**Proteins captured by active adenylated RNA ligase 1 (Rlig1) from unstressed human HEK293 Rlig1-knockout cell lysate, compared with beads alone (rows 1–351 of 702)**

Human RNA ligase 1 (Rlig1) joins RNA 5'-phosphate ends to 3'-hydroxyl ends and helps keep 28S ribosomal RNA intact under oxidative stress. Recombinant Strep-tagged Rlig1 in its adenylated (AMP-bound), catalytically competent form was immobilised on Strep-Tactin beads. The beads were incubated with RNase-treated lysate from unstressed HEK293 cells lacking endogenous Rlig1, and the captured proteins were compared with those bound by empty beads.

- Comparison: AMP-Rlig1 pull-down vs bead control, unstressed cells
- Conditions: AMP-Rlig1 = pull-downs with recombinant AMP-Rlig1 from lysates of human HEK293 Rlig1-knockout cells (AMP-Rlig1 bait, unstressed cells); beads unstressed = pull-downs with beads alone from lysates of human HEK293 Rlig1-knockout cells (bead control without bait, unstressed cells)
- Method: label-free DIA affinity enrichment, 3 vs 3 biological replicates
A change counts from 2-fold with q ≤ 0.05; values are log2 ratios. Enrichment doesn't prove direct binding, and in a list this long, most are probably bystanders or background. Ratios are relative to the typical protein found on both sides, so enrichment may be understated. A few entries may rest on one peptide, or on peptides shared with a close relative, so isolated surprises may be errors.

Of 2584 proteins tested, 702 were enriched.

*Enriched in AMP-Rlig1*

| gene | log2 ratio | consistent replicates |
| --- | --- | --- |
| PINX1 | +8.9 | 3/3 |
| DNAJC19 | +7.6 | 3/3 |
| RBM28 | +6.6 | 3/3 |
| IDI1 | +6.5 | 2/2 |
| MTFMT | +6.2 | 3/3 |
| PA2G4 | +5.5 | 3/3 |
| BASP1 | +5.3 | 2/2 |
| FARSB | +5.3 | 3/3 |
| LRRC47 | +5.2 | 3/3 |
| PPP5C | +5.0 | 3/3 |
| NARS1 | +4.9 | 3/3 |
| HP1BP3 | +4.9 | 3/3 |
| PHF10 | +4.9 | 3/3 |
| OLA1 | +4.7 | 3/3 |
| PUS1 | +4.7 | 3/3 |
| FARSA | +4.6 | 3/3 |
| SRRM1 | +4.6 | 3/3 |
| PUS7 | +4.6 | 3/3 |
| NSUN2 | +4.6 | 3/3 |
| MRPL32 | +4.6 | 3/3 |
| APEX1 | +4.5 | 3/3 |
| EBF3 | +4.5 | 3/3 |
| TRUB1 | +4.4 | 3/3 |
| YLPM1 | +4.3 | 2/2 |
| THYN1 | +4.3 | 3/3 |
| RPL34 | +4.3 | 3/3 |
| FXR2 | +4.3 | 3/3 |
| ZNF277 | +4.2 | 3/3 |
| PRKRA | +4.2 | 3/3 |
| FXR1 | +4.2 | 3/3 |
| NAA15 | +4.1 | 3/3 |
| FMR1 | +4.1 | 3/3 |
| ILF3 | +4.0 | 3/3 |
| SSB | +4.0 | 3/3 |
| ILF2 | +4.0 | 3/3 |
| STAU2 | +4.0 | 3/3 |
| SCAF4 | +4.0 | 3/3 |
| METTL1 | +4.0 | 3/3 |
| DNAJC2 | +4.0 | 3/3 |
| ELAC2 | +4.0 | 3/3 |
| TRMT1 | +3.9 | 3/3 |
| PLCB3 | +3.9 | 3/3 |
| CHLSN | +3.9 | 3/3 |
| TRMT1L | +3.9 | 3/3 |
| WBP11 | +3.9 | 3/3 |
| STAU1 | +3.9 | 3/3 |
| LARP7 | +3.8 | 3/3 |
| LYAR | +3.8 | 3/3 |
| PSIP1 | +3.8 | 3/3 |
| BCLAF1 | +3.8 | 3/3 |
| NOP16 | +3.7 | 3/3 |
| NIP7 | +3.7 | 3/3 |
| MRPL16 | +3.7 | 3/3 |
| RSL1D1 | +3.7 | 3/3 |
| PTRH1 | +3.7 | 3/3 |
| LSM14B | +3.7 | 3/3 |
| WDR4 | +3.7 | 3/3 |
| TRMT61A | +3.7 | 3/3 |
| TRMT2A | +3.6 | 3/3 |
| PURA | +3.6 | 3/3 |
| MRTO4 | +3.6 | 3/3 |
| DDX50 | +3.6 | 3/3 |
| RPF2 | +3.5 | 3/3 |
| WARS2 | +3.5 | 3/3 |
| RPL30 | +3.5 | 3/3 |
| RPL22 | +3.5 | 3/3 |
| FRG1 | +3.5 | 3/3 |
| L1RE1 | +3.5 | 3/3 |
| RPS17 | +3.5 | 3/3 |
| RPL37A | +3.5 | 3/3 |
| LLPH | +3.5 | 3/3 |
| BRIX1 | +3.4 | 3/3 |
| CMSS1 | +3.4 | 3/3 |
| ABCF1 | +3.4 | 3/3 |
| RPL36 | +3.4 | 3/3 |
| SURF6 | +3.4 | 3/3 |
| RPS13 | +3.4 | 3/3 |
| RPL14 | +3.4 | 3/3 |
| NOP2 | +3.3 | 3/3 |
| GTPBP10 | +3.3 | 3/3 |
| MCAT | +3.3 | 3/3 |
| RRP1B | +3.3 | 3/3 |
| CACTIN | +3.3 | 3/3 |
| ZNF593 | +3.3 | 3/3 |
| DGCR8 | +3.3 | 3/3 |
| ZC3HAV1 | +3.2 | 3/3 |
| FAU | +3.2 | 3/3 |
| RALY | +3.2 | 3/3 |
| PPP4R2 | +3.2 | 3/3 |
| RBM39 | +3.2 | 3/3 |
| ARL6IP4 | +3.2 | 3/3 |
| RPS3A | +3.2 | 3/3 |
| MRRF | +3.2 | 3/3 |
| HSPA14 | +3.2 | 3/3 |
| HNRNPUL1 | +3.2 | 3/3 |
| TMA7 | +3.2 | 3/3 |
| LIG4 | +3.2 | 3/3 |
| STRBP | +3.2 | 3/3 |
| DHX30 | +3.2 | 3/3 |
| RSBN1L | +3.2 | 3/3 |
| CMAS | +3.2 | 3/3 |
| SRPK1 | +3.1 | 3/3 |
| PYM1 | +3.1 | 3/3 |
| BACC1 | +3.1 | 3/3 |
| AGAP5/AGAP11 | +3.1 | 3/3 |
| THUMPD1 | +3.1 | 3/3 |
| THUMPD3 | +3.1 | 3/3 |
| METAP2 | +3.1 | 3/3 |
| RPL15 | +3.1 | 3/3 |
| GRWD1 | +3.1 | 3/3 |
| CREB1 | +3.1 | 3/3 |
| RTCA | +3.1 | 3/3 |
| RIOX1 | +3.1 | 3/3 |
| SOAT1 | +3.1 | 2/2 |
| RCC2 | +3.1 | 3/3 |
| BNIP2/ATCAY | +3.0 | 3/3 |
| EBNA1BP2 | +3.0 | 3/3 |
| RPL27 | +3.0 | 3/3 |
| LUC7L | +3.0 | 3/3 |
| HARS2 | +3.0 | 3/3 |
| SDF2 | +3.0 | 3/3 |
| RPL3 | +3.0 | 3/3 |
| MRPS18B | +3.0 | 3/3 |
| RIOX2 | +3.0 | 3/3 |
| GTF2E2 | +2.9 | 3/3 |
| HBS1L | +2.9 | 3/3 |
| BTF3 | +2.9 | 3/3 |
| DDX21 | +2.9 | 3/3 |
| RBPJ | +2.9 | 3/3 |
| GTF2H4 | +2.9 | 3/3 |
| PWP1 | +2.9 | 3/3 |
| EEFSEC | +2.9 | 3/3 |
| MEPCE | +2.9 | 3/3 |
| SUB1 | +2.9 | 3/3 |
| RSBN1 | +2.9 | 3/3 |
| RPS14 | +2.9 | 3/3 |
| DNAJB11 | +2.9 | 3/3 |
| DHX29 | +2.9 | 3/3 |
| NUP88 | +2.9 | 2/2 |
| MMAB | +2.9 | 2/2 |
| MRPS6 | +2.9 | 3/3 |
| IFT27 | +2.9 | 3/3 |
| RPL8 | +2.9 | 3/3 |
| RPS12 | +2.8 | 3/3 |
| RPL10A | +2.8 | 3/3 |
| RPS24 | +2.8 | 3/3 |
| FEN1 | +2.8 | 3/3 |
| MRPL40 | +2.8 | 3/3 |
| ZC3H8 | +2.8 | 3/3 |
| MRPS18C | +2.8 | 3/3 |
| MRPS34 | +2.8 | 3/3 |
| PUS3 | +2.8 | 3/3 |
| TJP1 | +2.8 | 3/3 |
| TOP1 | +2.8 | 3/3 |
| G6PD | +2.8 | 2/2 |
| CLP1 | +2.8 | 3/3 |
| DHX9 | +2.8 | 3/3 |
| RRP15 | +2.8 | 3/3 |
| RECQL | +2.8 | 3/3 |
| SRSF3 | +2.8 | 3/3 |
| NCBP1 | +2.8 | 3/3 |
| MRPS14 | +2.8 | 3/3 |
| RADX | +2.8 | 3/3 |
| EIF2A | +2.7 | 3/3 |
| SRSF9 | +2.7 | 3/3 |
| ZNF706 | +2.7 | 3/3 |
| PARP2 | +2.7 | 3/3 |
| RNASEH2B | +2.7 | 3/3 |
| FASTKD5 | +2.7 | 2/2 |
| TMSB10 | +2.7 | 2/2 |
| SRPK2 | +2.7 | 3/3 |
| SNU13 | +2.7 | 3/3 |
| NMT1 | +2.7 | 3/3 |
| CDK5 | +2.7 | 2/2 |
| SRSF6 | +2.7 | 3/3 |
| NKRF | +2.7 | 3/3 |
| WDR6 | +2.7 | 3/3 |
| MRPS5 | +2.7 | 3/3 |
| MYCBP2 | +2.7 | 3/3 |
| DDX1 | +2.7 | 3/3 |
| RPL6 | +2.7 | 3/3 |
| RNASEH2C | +2.7 | 3/3 |
| DHX36 | +2.7 | 3/3 |
| RBIS | +2.7 | 3/3 |
| PCID2 | +2.6 | 3/3 |
| TOX4 | +2.6 | 2/2 |
| ZFR | +2.6 | 3/3 |
| TRMT6 | +2.6 | 3/3 |
| LUC7L3 | +2.6 | 3/3 |
| RPL21 | +2.6 | 3/3 |
| PPAN | +2.6 | 3/3 |
| GTF2F1 | +2.6 | 3/3 |
| TCERG1 | +2.6 | 3/3 |
| MMTAG2 | +2.6 | 3/3 |
| RPL18A | +2.6 | 3/3 |
| BYSL | +2.6 | 3/3 |
| RPL7 | +2.6 | 3/3 |
| LUC7L2 | +2.6 | 3/3 |
| RPL35A | +2.6 | 3/3 |
| EIF2S2 | +2.6 | 3/3 |
| GAR1 | +2.6 | 3/3 |
| AHNAK2 | +2.6 | 3/3 |
| PPP1R10 | +2.6 | 3/3 |
| MOV10 | +2.5 | 3/3 |
| MRPS25 | +2.5 | 3/3 |
| G3BP1 | +2.5 | 3/3 |
| DDX47 | +2.5 | 3/3 |
| RPS8 | +2.5 | 3/3 |
| MRPS22 | +2.5 | 3/3 |
| PTK2 | +2.5 | 3/3 |
| C2orf49 | +2.5 | 3/3 |
| WDR3 | +2.5 | 3/3 |
| TBL2 | +2.5 | 3/3 |
| RPL4 | +2.4 | 3/3 |
| TOE1 | +2.4 | 3/3 |
| MRPS26 | +2.4 | 3/3 |
| MRPS17 | +2.4 | 3/3 |
| CGGBP1 | +2.4 | 3/3 |
| PURB | +2.4 | 3/3 |
| RBM15 | +2.4 | 3/3 |
| SLK | +2.4 | 3/3 |
| POLR1F | +2.4 | 3/3 |
| FAM98A | +2.4 | 3/3 |
| FARP2 | +2.4 | 3/3 |
| TFB1M | +2.4 | 3/3 |
| RPS7 | +2.4 | 3/3 |
| GTPBP1 | +2.4 | 3/3 |
| ZC3H15 | +2.4 | 3/3 |
| DIMT1 | +2.4 | 3/3 |
| PHAX | +2.4 | 3/3 |
| RPP40 | +2.4 | 3/3 |
| RPL7A | +2.4 | 3/3 |
| ARL6IP1 | +2.4 | 3/3 |
| TRMT10C | +2.4 | 3/3 |
| IGF2BP1 | +2.4 | 3/3 |
| RPL27A | +2.4 | 3/3 |
| DDX56 | +2.4 | 3/3 |
| U2AF2 | +2.4 | 3/3 |
| RPS26/RPS26P11 | +2.4 | 3/3 |
| MRPL24 | +2.3 | 3/3 |
| VEZF1 | +2.3 | 3/3 |
| RPP25L | +2.3 | 3/3 |
| METAP1 | +2.3 | 3/3 |
| SRSF1 | +2.3 | 3/3 |
| RPL13A | +2.3 | 3/3 |
| YTHDC2 | +2.3 | 3/3 |
| NPM1 | +2.3 | 3/3 |
| MRPL48 | +2.3 | 3/3 |
| ARPC3 | +2.3 | 2/2 |
| RPS27A | +2.3 | 3/3 |
| MPG | +2.3 | 3/3 |
| DDX17 | +2.3 | 3/3 |
| NOA1 | +2.3 | 3/3 |
| NEMF | +2.3 | 3/3 |
| SRSF5 | +2.3 | 3/3 |
| FAM32A | +2.3 | 3/3 |
| G3BP2 | +2.3 | 3/3 |
| MRPL11 | +2.3 | 3/3 |
| TRMT61B | +2.2 | 3/3 |
| U2AF1 | +2.2 | 3/3 |
| MRPS33 | +2.2 | 3/3 |
| RPLP0 | +2.2 | 3/3 |

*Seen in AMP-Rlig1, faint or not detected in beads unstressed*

| gene | replicates detected |
| --- | --- |
| YY1AP1 | 3/3 |
| TRNT1 | 3/3 |
| SEPSECS | 3/3 |
| HMGB3 | 3/3 |
| RSRC1 | 3/3 |
| APTX | 3/3 |
| NAA30 | 3/3 |
| GSTCD | 3/3 |
| NKAP | 3/3 |
| FBXO45 | 3/3 |
| WDR43 | 3/3 |
| SEC24A | 3/3 |
| ADAT2 | 3/3 |
| NFIC | 3/3 |
| DDX31 | 3/3 |
| DACH1 | 3/3 |
| ADAT3 | 3/3 |
| ZNF346 | 3/3 |
| TYW5 | 3/3 |
| TRA2A | 3/3 |
| SWAP70 | 3/3 |
| NFIB | 3/3 |
| UTP18 | 3/3 |
| SRSF10 | 3/3 |
| TSR2 | 3/3 |
| IFIT5 | 3/3 |
| ASXL2 | 3/3 |
| TRIM5 | 3/3 |
| RNASEH2A | 3/3 |
| METTL17 | 3/3 |
| ATXN2 | 3/3 |
| SNRNP27 | 3/3 |
| AKAP17A | 3/3 |
| MRPS21 | 3/3 |
| ELOF1 | 3/3 |
| SETD3 | 3/3 |
| MRM1 | 3/3 |
| FAM133B/FAM133A | 3/3 |
| KLF16 | 3/3 |
| NAA38 | 3/3 |
| ESPL1 | 3/3 |
| DDX51 | 3/3 |
| ERCC3 | 3/3 |
| GTF2B | 3/3 |
| SREK1 | 3/3 |
| STEEP1 | 3/3 |
| PRKRIP1 | 3/3 |
| PAK1IP1 | 3/3 |
| FOXO3 | 3/3 |
| ILKAP | 3/3 |
| NFIX | 3/3 |
| DUS1L | 3/3 |
| TRA2B | 3/3 |
| UTP23 | 3/3 |
| USP36 | 3/3 |
| PDIA5 | 3/3 |
| NIFK | 3/3 |
| CDC40 | 3/3 |
| VPS25 | 3/3 |
| KNOP1 | 3/3 |
| RPL7L1 | 3/3 |
| CASP7 | 3/3 |
| RRP1 | 3/3 |
| FAM76B/FAM76A | 3/3 |
| JUN | 3/3 |
| NSA2 | 3/3 |
| NOP9 | 3/3 |
| ELL | 3/3 |
| GOLPH3 | 3/3 |
| TAF1C | 3/3 |
| TRMT10A | 3/3 |
| MARK1 | 3/3 |
| NKIRAS2 | 3/3 |
| TRIM26 | 3/3 |
| YEATS4 | 3/3 |
| NSUN6 | 3/3 |
| GSK3A | 3/3 |
| OTUD6B | 3/3 |
| SPATS2L | 3/3 |
| KDELR2 | 3/3 |
| MEF2D | 3/3 |
| LACTB2 | 3/3 |
| GPATCH2 | 3/3 |
| RIOK2 | 3/3 |
| LENG8 | 3/3 |
| ISL1 | 3/3 |
| QRSL1 | 3/3 |
| FAM98C | 3/3 |
| PKNOX1 | 3/3 |

Many enriched proteins act on tRNA: phenylalanyl- and asparaginyl-tRNA synthetases (FARSA, FARSB, NARS1), the pseudouridine synthases PUS1, PUS7 and TRUB1, and the methyltransferase NSUN2. Ribosomal and nucleolar proteins such as RPL34, PA2G4 and WDR43 also appear. The lysate was digested with RNase, but enrichment over beads alone does not prove direct binding, and some partners may still be bridged by RNA fragments or larger complexes.